Title: 5-oxoprolinase (APZ42_014759) in Daphnia magna

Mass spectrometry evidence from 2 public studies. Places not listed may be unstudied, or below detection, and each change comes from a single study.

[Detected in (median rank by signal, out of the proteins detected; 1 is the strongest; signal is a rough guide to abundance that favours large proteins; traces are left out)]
- gut: no. 950 of 5000 (1 study)
- whole body: no. 1400 of 4400 (1 study)
- whole organism: no. 1100 of 2300 (1 study)